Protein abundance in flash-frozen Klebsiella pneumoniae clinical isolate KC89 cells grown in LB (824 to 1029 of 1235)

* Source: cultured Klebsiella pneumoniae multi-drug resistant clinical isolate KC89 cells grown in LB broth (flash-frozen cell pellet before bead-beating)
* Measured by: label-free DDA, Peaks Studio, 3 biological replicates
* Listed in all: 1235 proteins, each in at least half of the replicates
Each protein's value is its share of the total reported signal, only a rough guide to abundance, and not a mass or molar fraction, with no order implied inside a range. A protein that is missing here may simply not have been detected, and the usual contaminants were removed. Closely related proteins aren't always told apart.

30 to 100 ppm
* apaH (Bis(5'-nucleosyl)-tetraphosphatase, symmetrical) [A0A0H3GMF1]
* argR (Arginine repressor) [A0A0H3H3N7]
* aroA (3-phosphoshikimate 1-carboxyvinyltransferase) [A0A0H3GV01]
* aroC (Chorismate synthase) [A0A0H3GWE8]
* aroE (Shikimate dehydrogenase (NADP(+))) [A0A0H3H3T6]
* cmoB (tRNA U34 carboxymethyltransferase) [A0A0H3H064]
* coaA (Pantothenate kinase) [A0A0H3GKI2]
* coaD (Phosphopantetheine adenylyltransferase) [A0A0H3GUS5]
* darP (Dual-action ribosomal maturation protein DarP) [A0A0H3GMG2]
* dcd (dCTP deaminase) [A0A0H3GQQ4]
* dnaT (Primosomal protein 1) [A0A0H3GRA9]
* dnaX (DNA polymerase III subunit gamma/tau) [A0A0H3GJA2]
* gpsA (Glycerol-3-phosphate dehydrogenase) [A0A0H3GUQ5]
* hemH (Ferrochelatase) [A0A0H3GNR2]
* hisF (Imidazole glycerol phosphate synthase subunit HisF) [A0A0H3GQM9]
* hscB (Co-chaperone protein HscB) [A0A0H3GTL7]
* ispH (4-hydroxy-3-methylbut-2-enyl diphosphate reductase) [A0A0H3GN13]
* KPHS_00760 (4-hydroxy-4-methyl-2-oxoglutarate aldolase) [A0A0H3GPP1]
* KPHS_01450 (HemY N-terminal domain-containing protein) [A0A0H3GH46]
* KPHS_02560 (Maltose/maltodextrin transport system permease protein MalG) [A0A0H3GQ49]
* KPHS_06220 (Carbon starvation protein) [A0A0H3GHS8]
* KPHS_06960 (Phosphoserine phosphatase) [A0A0H3GRD6]
* KPHS_06980 (Trifunctional NAD biosynthesis/regulator protein NadR) [A0A0H3GM95]
* KPHS_07040 (Right origin-binding protein) [A0A0H3GMY3]
* KPHS_07330 (Peptidyl-prolyl cis-trans isomerase) [A0A0H3GMC8]
* KPHS_08370 (Pyruvate dehydrogenase complex repressor) [A0A0H3GIA1]
* KPHS_09120 (UPF0325 protein KPHS_09120) [A0A0H3GIJ2]
* KPHS_11130 (Geranyltranstransferase) [A0A0H3GNH4]
* KPHS_11880 (Efflux pump membrane transporter) [A0A0H3GNP4]
* KPHS_15230 (Magnesium and cobalt efflux protein CorC) [A0A0H3GQ71]
* KPHS_15310 (N-acetylglucosamine-6-phosphate deacetylase) [A0A0H3GU05]
* KPHS_15540 (GTP cyclohydrolase 1 type 2 homolog) [A0A0H3GQ01]
* KPHS_18560 (Fe-S protein) [A0A0H3GV44]
* KPHS_18600 (Paraquat-inducible protein B) [A0A0H3GMF2]
* KPHS_18630 (endopeptidase La) [A0A0H3GR39]
* KPHS_19340 (Oxidoreductase component) [A0A0H3GR03]
* KPHS_20560 (CTP synthase (glutamine hydrolyzing)) [A0A0H3GVR9]
* KPHS_21050 (Glutamate dehydrogenase) [A0A0H3GN61]
* KPHS_21680 (Pseudouridine synthase) [A0A0H3GS34]
* KPHS_21890 (DEOR-type transcriptional regulator) [A0A0H3GRQ3]
* KPHS_23060 (Lipoprotein) [A0A0H3GWJ6]
* KPHS_23440 (Uncharacterized protein) [A0A0H3GS27]
* KPHS_24330 (NAD(P) transhydrogenase subunit alpha) [A0A0H3GSU8]
* KPHS_24340 (NAD(P) transhydrogenase subunit beta) [A0A0H3GSA5]
* KPHS_24370 (Fumarate and nitrate reduction regulatory protein) [A0A0H3GMU3]
* KPHS_24810 (carboxypeptidase Taq) [A0A0H3GX24]
* KPHS_29810 (Riboflavin synthase) [A0A0H3GYZ0]
* KPHS_33370 (tRNA threonylcarbamoyladenosine biosynthesis protein TsaB) [A0A0H3GQ05]
* KPHS_33400 (UPF0181 protein KPHS_33400) [A0A0H3GRU0]
* KPHS_33560 (Uncharacterized protein YebO) [A0A0H3H009]
* KPHS_33640 (GAF domain-containing protein) [A0A0H3GUR8]
* KPHS_34020 (Enzyme) [A0A0H3GQ66]
* KPHS_34410 (Lipoprotein) [A0A0H3H0B5]
* KPHS_35000 (Dehydrogenase) [A0A0H3GSD1]
* KPHS_35800 (Chaperone) [A0A0H3GSL2]
* KPHS_36900 (UPF0352 protein KPHS_36900) [A0A0H3GSX0]
* KPHS_37510 (Phosphatase) [A0A0H3H117]
* KPHS_37570 (Phosphoesterase) [A0A0H3GR68]
* KPHS_39230 (Sulfurtransferase) [A0A0H3GWP1]
* KPHS_39280 (2Fe-2S ferredoxin) [A0A0H3GWP7]
* KPHS_39490 (Nitrogen regulatory protein P-II) [A0A0H3GW77]
* KPHS_40870 (Transcriptional repressor MprA) [A0A0H3GS33]
* KPHS_42450 (Membrane-bound lytic murein transglycosylase A) [A0A0H3GUL3]
* KPHS_44480 (Ribosomal RNA small subunit methyltransferase E) [A0A0H3GYA9]
* KPHS_45430 (Bifunctional glutathionylspermidine amidase/glutathionylspermidine synthetase) [A0A0H3GYH1]
* KPHS_45460 (S-transferase) [A0A0H3H341]
* KPHS_45750 (ADP-ribose pyrophosphatase) [A0A0H3GVQ7]
* KPHS_45770 (UPF0441 protein KPHS_45770) [A0A0H3GTF1]
* KPHS_46280 (Dihydroxyacetone kinase ADP-binding subunit) [A0A0H3GYP2]
* KPHS_46480 (NAD(P)-binding dehydrogenase) [A0A0H3GYR3]
* KPHS_47260 (Dihydropteroate synthase) [A0A0H3H3I7]
* KPHS_47360 (Octaprenyl diphosphate synthase) [A0A0H3H3J7]
* KPHS_47530 (Nitrogen regulatory protein) [A0A0H3GZ03]
* KPHS_47650 (Glutamate synthase) [A0A0H3GW91]
* KPHS_48930 (OsmC/Ohr family protein) [A0A0H3GZC9]
* KPHS_49190 (NUDIX hydrolase) [A0A0H3GYF3]
* KPHS_50330 (Peptidase) [A0A0H3GZV1]
* KPHS_50670 (Biotin sulfoxide reductase) [A0A0H3GUK9]
* KPHS_50720 (Kinase) [A0A0H3GUL6]
* KPHS_51020 (PTS system mannitol-specific EIICBA component) [A0A0H3GUP6]
* KPHS_51110 (Serine acetyltransferase) [A0A0H3H4G5]
* KPHS_52150 (Uncharacterized protein YicS) [A0A0H3GXK4]
* KPHS_52960 (Phosphate-specific transport system accessory protein PhoU) [A0A0H3H4X1]
* KPHS_p100010 (Replication protein A) [A0A0H3GVC2]
* lgt (Phosphatidylglycerol--prolipoprotein diacylglyceryl transferase) [A0A0H3GUU9]
* lipB (Octanoyltransferase) [A0A0H3GTW0]
* lpoB (Penicillin-binding protein activator LpoB) [A0A0H3GVJ1]
* lptC (Lipopolysaccharide export system protein LptC) [A0A0H3GZ01]
* malT (HTH-type transcriptional regulator MalT) [A0A0H3GWV6]
* miaA (tRNA dimethylallyltransferase) [A0A0H3GI16]
* mnmE (tRNA modification GTPase MnmE) [A0A0H3GV89]
* mukE (Chromosome partition protein MukE) [A0A0H3GV15]
* murB (UDP-N-acetylenolpyruvoylglucosamine reductase) [A0A0H3GPZ2]
* murG (UDP-N-acetylglucosamine--N-acetylmuramyl-(pentapeptide) pyrophosphoryl-undecaprenol N-acetylglucosamine transferase) [A0A0H3GJ97]
* nqrA (Na(+)-translocating NADH-quinone reductase subunit A) [A0A0H3GJV1]
* nrdR (Transcriptional repressor NrdR) [A0A0H3GKD7]
* nuoI (NADH-quinone oxidoreductase subunit I) [A0A0H3GWA7]
* pdxA (4-hydroxythreonine-4-phosphate dehydrogenase) [A0A0H3GRK2]
* pdxH (Pyridoxine/pyridoxamine 5'-phosphate oxidase) [A0A0H3GQR1]
* pncB (Nicotinate phosphoribosyltransferase) [A0A0H3GV33]
* pth (Peptidyl-tRNA hydrolase) [A0A0H3GZM7]
* purD (Phosphoribosylamine--glycine ligase) [A0A0H3GHC3]
* queE (7-carboxy-7-deazaguanine synthase) [A0A0H3GSC0]
* recR (Recombination protein RecR) [A0A0H3GKL4]
* rlmM (Ribosomal RNA large subunit methyltransferase M) [A0A0H3GXK1]
* rnfG (Ion-translocating oxidoreductase complex subunit G) [A0A0H3GP60]
* rsmB (Ribosomal RNA small subunit methyltransferase B) [A0A0H3GZ82]
* rsmI (Ribosomal RNA small subunit methyltransferase I) [A0A0H3H3F4]
* secF (Protein-export membrane protein SecF) [A0A0H3GKD2]
* slyX (Protein SlyX) [A0A0H3GZC2]
* truD (tRNA pseudouridine synthase D) [A0A0H3GSA7]
* tusA (Sulfur carrier protein TusA) [A0A0H3GWZ6]

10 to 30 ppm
* acs (Acetyl-coenzyme A synthetase) [A0A0H3GL37]
* argH (Argininosuccinate lyase) [A0A0H3GGE5]
* asnA (Aspartate--ammonia ligase) [A0A0H3GK03]
* cmoA (Carboxy-S-adenosyl-L-methionine synthase) [A0A0H3GS19]
* dapF (Diaminopimelate epimerase) [A0A0H3GKE3]
* garD (Galactarate dehydratase (L-threo-forming)) [A0A0H3H3E1]
* hisG (ATP phosphoribosyltransferase) [A0A0H3H0I5]
* ilvD (Dihydroxy-acid dehydratase) [A0A0H3GGG0]
* iscA (Iron-binding protein IscA) [A0A0H3H1H5]
* KPHS_00240 (Coproporphyrinogen-III oxidase) [A0A0H3GLB3]
* KPHS_01350 (dTDP-glucose 4,6-dehydratase) [A0A0H3GH37]
* KPHS_02320 (Transcriptional repressor IclR) [A0A0H3GGS4]
* KPHS_02460 (Aspartokinase) [A0A0H3GQ40]
* KPHS_02760 (Replicative DNA helicase) [A0A0H3GQ64]
* KPHS_02770 (Alanine racemase) [A0A0H3GGW4]
* KPHS_03600 (DSBA oxidoreductase) [A0A0H3GHV8]
* KPHS_03990 (Succinate dehydrogenase iron-sulfur subunit) [A0A0H3GM87]
* KPHS_06110 (2-hydroxyglutaryl-CoA dehydratase) [A0A0H3GR54]
* KPHS_06640 (Outer membrane protein) [A0A0H3GMU7]
* KPHS_07050 (Protein CreA) [A0A0H3GIW8]
* KPHS_07120 (Bifunctional aspartokinase/homoserine dehydrogenase) [A0A0H3GHZ9]
* KPHS_08610 (Carbonic anhydrase) [A0A0H3GRW3]
* KPHS_09000 (Iron-hydroxamate transporter ATP-binding subunit) [A0A0H3GJL4]
* KPHS_09340 (VOC domain-containing protein) [A0A0H3GNK5]
* KPHS_09390 (Lipoprotein involved with copper homeostasis and adhesion) [A0A0H3GNN5]
* KPHS_11860 (Hemolysin expression-modulating protein Hha) [A0A0H3GSW0]
* KPHS_12090 (Bifunctional UDP-sugar hydrolase/5'-nucleotidase periplasmic) [A0A0H3GP59]
* KPHS_12160 (ABC transporter ATP-binding protein YbbL) [A0A0H3GSY8]
* KPHS_15290 (Ribonucleotide monophosphatase NagD) [A0A0H3GPY0]
* KPHS_15750 (Cytochrome d terminal oxidase polypeptide subunit II) [A0A0H3GLJ5]
* KPHS_15810 (TolA colicin import membrane protein) [A0A0H3GU69]
* KPHS_16620 (Glycosyl transferase family 3 N-terminal domain-containing protein) [A0A0H3GKD1]
* KPHS_17890 (Macrolide transporter subunit MacA) [A0A0H3GQL5]
* KPHS_19180 (Bifunctional protein PutA) [A0A0H3GRA2]
* KPHS_19290 (Cysteine hydrolase) [A0A0H3GQZ7]
* KPHS_19330 (Polymerase/histidinol phosphatase N-terminal domain-containing protein) [A0A0H3GRB9]
* KPHS_19510 (dihydroorotase) [A0A0H3GVG2]
* KPHS_19630 (Pseudouridine synthase) [A0A0H3GRG8]
* KPHS_20960 (Protease 4) [A0A0H3GVV4]
* KPHS_21410 (Enzyme with a phophatase-like domain) [A0A0H3GVZ3]
* KPHS_22170 (HTH-type transcriptional regulatory protein TyrR) [A0A0H3GM35]
* KPHS_23840 (RNA helicase) [A0A0H3GS59]
* KPHS_26690 (Potassium binding protein Kbp) [A0A0H3GSY1]
* KPHS_27070 (Cell envelope integrity inner membrane protein TolA) [A0A0H3GNJ7]
* KPHS_28800 (TonB-dependent receptor) [A0A0H3GQG7]
* KPHS_29800 (Cyclopropane-fatty-acyl-phospholipid synthase) [A0A0H3GQT4]
* KPHS_31850 (UPF0263 protein KPHS_31850) [A0A0H3GRC5]
* KPHS_31960 (Thymidine kinase) [A0A0H3GZH9]
* KPHS_32240 (Protein YchN) [A0A0H3GUB3]
* KPHS_34000 (dATP pyrophosphohydrolase) [A0A0H3GS12]
* KPHS_34290 (YecA family protein) [A0A0H3GUX8]
* KPHS_35290 (serine-type D-Ala-D-Ala carboxypeptidase) [A0A0H3GV65]
* KPHS_35350 (Enzyme) [A0A0H3GSG5]
* KPHS_36060 (Ribitol dehydrogenase rbtD) [A0A0H3H0P6]
* KPHS_36200 (ATP-binding protein) [A0A0H3GSQ4]
* KPHS_36240 (DUF1456 family protein) [A0A0H3GVD9]
* KPHS_38670 (NADP-dependent malic enzyme) [A0A0H3GRH5]
* KPHS_38810 (Neutral zinc metallopeptidase) [A0A0H3H1C8]
* KPHS_39250 (Enhanced serine sensitivity) [A0A0H3GTL4]
* KPHS_39650 (Signal peptidase I) [A0A0H3GTU0]
* KPHS_40890 (Multidrug resistance secretion protein) [A0A0H3GWJ4]
* KPHS_42100 (Flavodoxin) [A0A0H3GUH6]
* KPHS_43440 (Fimbrial-like protein) [A0A0H3GX74]
* KPHS_43980 (6-phospho-beta-glucosidase A) [A0A0H3GY47]
* KPHS_44080 (2-octaprenyl-6-methoxyphenyl hydroxylase) [A0A0H3GY55]
* KPHS_45420 (Aminotransferase) [A0A0H3GTC3]
* KPHS_46550 (DNA-binding transcriptional repressor ExuR) [A0A0H3GVZ9]
* KPHS_47570 (Glyoxalase) [A0A0H3GTT8]
* KPHS_47890 (Cell shape-determining protein MreC) [A0A0H3GY74]
* KPHS_48720 (Bacterioferritin) [A0A0H3GU32]
* KPHS_51350 (3-deoxy-D-manno-octulosonic acid transferase) [A0A0H3GXC9]
* KPHS_p201320 (Single-stranded DNA-binding protein) [A0A0H3GZP4]
* lldD (L-lactate dehydrogenase) [A0A0H3GYR2]
* lpoA (Penicillin-binding protein activator LpoA) [A0A0H3GTM6]
* mdoH (Glucans biosynthesis glucosyltransferase H) [A0A0H3GMR0]
* mepA (Penicillin-insensitive murein endopeptidase) [A0A0H3GR96]
* potA (Spermidine/putrescine import ATP-binding protein PotA) [A0A0H3GRA5]
* ppk (Polyphosphate kinase) [A0A0H3GW20]
* proA (Gamma-glutamyl phosphate reductase) [A0A0H3GNT9]
* pyrB (Aspartate carbamoyltransferase) [A0A0H3GMI1]
* rimM (Ribosome maturation factor RimM) [A0A0H3H1R7]
* rlpA (Endolytic peptidoglycan transglycosylase RlpA) [A0A0H3GPW3]
* rnd (Ribonuclease D) [A0A0H3GUP0]
* rsgA (Small ribosomal subunit biogenesis GTPase RsgA) [A0A0H3GI06]
* slmA (Nucleoid occlusion factor SlmA) [A0A0H3GYT1]
* tmk (Thymidylate kinase) [A0A0H3GMT6]
* tolQ (Tol-Pal system protein TolQ) [A0A0H3GQB7]
* tolR (Tol-Pal system protein TolR) [A0A0H3GQ25]
* trmD (tRNA (guanine-N(1)-)-methyltransferase) [A0A0H3GU39]
* trpA (Tryptophan synthase alpha chain) [A0A0H3GRN0]
* truA (tRNA pseudouridine synthase A) [A0A0H3GR85]
* wecB (UDP-N-acetylglucosamine 2-epimerase) [A0A0H3GKC6]
* wecE (dTDP-4-amino-4,6-dideoxygalactose transaminase) [A0A0H3GKD0]
* yaaA (DNA-binding and peroxide stress resistance protein YaaA) [A0A0H3GRF3]